Bos taurus FUT8 Alpha-(1,6)-fucosyltransferase [A0A3Q1NJK6]

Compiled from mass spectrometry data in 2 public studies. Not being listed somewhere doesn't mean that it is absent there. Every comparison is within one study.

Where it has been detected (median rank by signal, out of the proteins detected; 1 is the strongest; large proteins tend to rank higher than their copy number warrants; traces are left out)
• granulosa cells  rank 1700 of 4100 (1 study)
• myoblasts  rank 2600 of 4800 (1 study)

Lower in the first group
• primary bovine myoblast lines derived from skeletal muscle and expanded in culture | conventional differentiation medium vs undifferentiated myoblasts in myoblast medium | 1.5x (n=2)